== F6I1.17 7-dehydrocholesterol reductase-like protein, Arabidopsis thaliana ==

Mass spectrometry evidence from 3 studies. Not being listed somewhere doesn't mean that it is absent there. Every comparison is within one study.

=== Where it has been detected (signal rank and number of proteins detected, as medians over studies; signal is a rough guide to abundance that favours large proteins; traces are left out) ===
mature pollen; no. 1000 of 3700 (1 study)
seedling; no. 4300 of 6800 (1 study)

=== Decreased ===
seeds of Arabidopsis thaliana accession Col-0; imbibed (48 h) vs freshly harvested seeds, polysomal fraction: 3.8x (n=3)